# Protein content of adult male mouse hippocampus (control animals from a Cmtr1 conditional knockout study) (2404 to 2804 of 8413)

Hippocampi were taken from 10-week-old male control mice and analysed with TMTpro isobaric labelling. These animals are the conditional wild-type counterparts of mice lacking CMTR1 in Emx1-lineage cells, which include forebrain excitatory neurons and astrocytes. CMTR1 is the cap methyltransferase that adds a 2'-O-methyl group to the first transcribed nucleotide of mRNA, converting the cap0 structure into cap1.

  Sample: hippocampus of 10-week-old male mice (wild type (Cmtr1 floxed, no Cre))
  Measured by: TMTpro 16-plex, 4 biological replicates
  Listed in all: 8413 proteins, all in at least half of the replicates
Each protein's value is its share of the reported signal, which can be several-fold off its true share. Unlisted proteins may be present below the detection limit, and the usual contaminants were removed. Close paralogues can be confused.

rank,gene name,share (ppm)
2404,Ermn,88
2405,Cnr1,88
2406,Oxsr1,88
2407,Tm9sf4,88
2408,Adsl,88
2409,Aifm3,88
2410,Zfyve1,88
2411,Sod1,88
2412,Rtf1,88
2413,Igf2r,88
2414,Dcc,88
2415,Pik3cb,88
2416,Prkcd,88
2417,Fgg,88
2418,Enpp6,88
2419,Bmpr2,88
2420,C2cd2l,88
2421,Lrrc40,88
2422,Kdm1a,87
2423,Eipr1,87
2424,Lztfl1,87
2425,Kpna1,87
2426,Prmt8,87
2427,Lrrfip2,87
2428,Pde10a,87
2429,Slc25a1,87
2430,Rnf40,87
2431,Epb41,87
2432,Tacc1,87
2433,Scyl2,87
2434,Trnt1,87
2435,Rab3b,86
2436,Ube2l3,86
2437,Reps2,86
2438,Cdipt,86
2439,Serpine2,86
2440,Htra2,86
2441,Strbp,86
2442,Mug1,86
2443,Myo9a,86
2444,Adcy1,86
2445,Elp4,86
2446,Arf4,86
2447,Gnpat,86
2448,Plxna2,86
2449,Mobp,86
2450,Trpv2,86
2451,Atrn,86
2452,Tmod1,86
2453,Rtn4ip1,86
2454,Mpv17l,86
2455,Tenm1,86
2456,Timm44,86
2457,Rbbp9,86
2458,Epdr1,85
2459,Tbce,85
2460,Ripor1,85
2461,Snx3,85
2462,Pik3c3,85
2463,Hnrnpab,85
2464,Psmb4,85
2465,Lman1,85
2466,Ca4,85
2467,Gng4,85
2468,Aimp2,85
2469,Trappc11,85
2470,Reps1,85
2471,Cpeb3,85
2472,Arl15,84
2473,Coro2a,84
2474,Tbrg4,84
2475,Rtkn,84
2476,Ccdc25,84
2477,Actr10,84
2478,Nectin1,84
2479,Fkbp1a,84
2480,Chd3,84
2481,Nt5c2,84
2482,Fga,84
2483,Jakmip1,84
2484,Drg1,84
2485,Dnaja3,84
2486,Pak2,84
2487,Ankrd17,84
2488,Dab2ip,84
2489,Cul4a,84
2490,Syn3,84
2491,C1qb,84
2492,Csnk1g3,84
2493,Ttc19,84
2494,Pgam2,84
2495,Pelo,83
2496,Txndc9,83
2497,Snx2,83
2498,Pi4k2a,83
2499,Syt11,83
2500,Stx8,83
2501,Robo1,83
2502,Mark4,83
2503,Dusp3,83
2504,Gaa,83
2505,Zmat2,83
2506,Tmx4,83
2507,Csad,83
2508,Pdxdc1,83
2509,Carm1,83
2510,Ccny,83
2511,Pdap1,83
2512,Mblac2,83
2513,Slc30a9,83
2514,Syt12,83
2515,Osbpl2,83
2516,Evi5l,83
2517,Tppp3,83
2518,Cdc16,83
2519,Cyb5a,83
2520,Bmerb1,83
2521,Ak2,83
2522,Arhgef1,83
2523,Ttc1,83
2524,Kifap3,83
2525,Gramd1b,82
2526,Trhde,82
2527,Ogfr,82
2528,Arl3,82
2529,Dnajb2,82
2530,Ndufs5,82
2531,Ncln,82
2532,Rpl31,82
2533,Osbp2,82
2534,Rnf123,82
2535,Rbm39,82
2536,Elp2,82
2537,Pvalb,82
2538,Apba1,82
2539,Apex1,82
2540,Epg5,82
2541,Ppp2r2d,82
2542,Fam91a1,82
2543,Hnmt,82
2544,Aspa,82
2545,Spon1,82
2546,Aqp4,82
2547,Snx30,82
2548,Lsm14b,82
2549,Pdp1,82
2550,Iqcb1,81
2551,Gstt1,81
2552,Rpl14,81
2553,Fads2,81
2554,Hsdl1,81
2555,Cmtr1,81
2556,Crk,81
2557,Itfg1,81
2558,Btbd8,81
2559,Rps27a,81
2560,Skic2,81
2561,Sf3a3,81
2562,Acads,81
2563,Abhd11,81
2564,Plcd1,81
2565,Syt17,81
2566,Nmt2,81
2567,Ndufs6,81
2568,Clpb,81
2569,Cntnap4,81
2570,Nup98,81
2571,Ado,80
2572,Fnta,80
2573,Reep2,80
2574,Cdc42ep4,80
2575,Slc6a7,80
2576,Nfu1,80
2577,Mta1,80
2578,Cdh10,80
2579,Aqr,80
2580,Lxn,80
2581,Copg1,80
2582,Rufy1,80
2583,Trappc4,80
2584,Xrn2,80
2585,Ppfia1,80
2586,Cd9,80
2587,Sec22b,80
2588,Prpf19,80
2589,Rpl36a-ps1,80
2590,Elmo1,80
2591,Sdcbp,80
2592,Dnpep,80
2593,Gria4,79
2594,Htr1a,79
2595,Ksr2,79
2596,Sgsm1,79
2597,Rab24,79
2598,Ndrg1,79
2599,Nlrx1,79
2600,Tars2,79
2601,Ppp1r12b,79
2602,Crat,79
2603,Ncor2,79
2604,Acp1,79
2605,Nup133,79
2606,Ppat,79
2607,Sema7a,79
2608,Vamp1,79
2609,Slc7a11,79
2610,Chid1,79
2611,Lman2,79
2612,Htatsf1,79
2613,Eif2a,79
2614,Scn8a,79
2615,Ndufa3,79
2616,Ndufa11,79
2617,Ufd1,79
2618,Tacc2,79
2619,Trappc6b,79
2620,Hmgcl,78
2621,Tbc1d1,78
2622,Eif2b3,78
2623,Pfdn4,78
2624,Gltp,78
2625,Pdzd8,78
2626,Slc12a6,78
2627,Abca3,78
2628,Lgi2,78
2629,Slc24a2,78
2630,Pcyox1,78
2631,Coq9,78
2632,Nup210,78
2633,Ptgr3,78
2634,Ppp1r10,78
2635,Cul9,78
2636,Scamp3,78
2637,Vps16,78
2638,Usp46,78
2639,Spin1,78
2640,Trim46,78
2641,Tsc1,78
2642,Preb,78
2643,Ccsap,78
2644,Ubr2,78
2645,Rabgef1,77
2646,Vars2,77
2647,Adgrb3,77
2648,Rbm12,77
2649,Rbm26,77
2650,Sestd1,77
2651,Srm,77
2652,Cacnb4,77
2653,Cstf3,77
2654,Syt5,77
2655,Cpsf7,77
2656,Csk,77
2657,Ssbp1,77
2658,Bckdha,77
2659,Reln,77
2660,Pfkfb2,77
2661,Tom1,77
2662,Syap1,77
2663,Ube2i,77
2664,Nadk2,77
2665,Anapc2,77
2666,Ccdc90b,77
2667,Homer2,77
2668,Rhof,76
2669,Dnajb11,76
2670,Cd38,76
2671,Rps14,76
2672,Abcd2,76
2673,Syngr1,76
2674,C1qa,76
2675,Hexa,76
2676,Fdxr,76
2677,Ilk,76
2678,Ociad2,76
2679,Rpl37,76
2680,Ccm2,76
2681,Spock2,76
2682,Eif4h,76
2683,Tmed7,76
2684,Atg16l1,76
2685,Ralyl,76
2686,Faf1,75
2687,Rasgrp1,75
2688,Ppm1b,75
2689,Magohb,75
2690,Egfr,75
2691,Cspg4,75
2692,Sec63,75
2693,Anapc1,75
2694,Eif4e,75
2695,Hspa12b,75
2696,Mesd,75
2697,Babam2,75
2698,Mia2,75
2699,Usp32,75
2700,Gabra5,75
2701,Smcr8,75
2702,Adam11,75
2703,Bcl2l13,75
2704,C3,75
2705,Hbs1l,75
2706,Hsdl2,75
2707,Gabarap,75
2708,Carmil2,75
2709,Rps25,74
2710,Gfpt1,74
2711,Unc5c,74
2712,Cmtm5,74
2713,Ptprf,74
2714,Abraxas2,74
2715,Rab4a,74
2716,Rpl35a,74
2717,Hibadh,74
2718,Spast,74
2719,Cald1,74
2720,Rabgap1l,74
2721,Ftl1,74
2722,Prkar1b,74
2723,Prune2,74
2724,Lamc1,74
2725,Cox7a2l,74
2726,Hebp1,74
2727,Nudcd1,74
2728,Csnk1g1,74
2729,Fam210b,74
2730,Itga6,74
2731,Plbd2,73
2732,Pcdh19,73
2733,Nudt10,73
2734,Ggt7,73
2735,Ago1,73
2736,Wdr91,73
2737,Kif1b,73
2738,Gpaa1,73
2739,Ncoa5,73
2740,Des,73
2741,Lamb2,73
2742,Tbc1d10a,73
2743,Abl2,73
2744,Rpap3,73
2745,Zmpste24,73
2746,Decr1,73
2747,Ndufaf4,73
2748,Osbpl9,73
2749,Upf3b,73
2750,Grk6,73
2751,Psme3,73
2752,Hnrnpf,73
2753,Apool,72
2754,Trrap,72
2755,Arglu1,72
2756,Cdh8,72
2757,Vgf,72
2758,Pum1,72
2759,Stk4,72
2760,Hsd17b11,72
2761,Setd3,72
2762,Plcb3,72
2763,Slc1a1,72
2764,Cplx1,72
2765,Ercc4,72
2766,Clptm1,72
2767,Ptprg,72
2768,Prrc2b,72
2769,QNG1,72
2770,Armh3,72
2771,Sh3bgrl2,72
2772,Plg,72
2773,Strn4,72
2774,Acp2,72
2775,Crnkl1,72
2776,Rbbp6,71
2777,Ptpn3,71
2778,S100b,71
2779,D430041D05Rik,71
2780,Bag2,71
2781,Mtus2,71
2782,Cnn3,71
2783,Slitrk4,71
2784,Brk1,71
2785,Ppm1f,71
2786,Scfd1,71
2787,Flad1,71
2788,Ttl,71
2789,Rars2,71
2790,Acot2,71
2791,Sltm,71
2792,Nt5c3a,71
2793,Timm29,71
2794,Carmil1,71
2795,Slc25a18,71
2796,Fam171a2,71
2797,Lrrc8d,71
2798,Usp10,71
2799,Bcs1l,71
2800,Faf2,71
2801,Ppt1,70
2802,Mast3,70
2803,Fto,70
2804,Pogz,70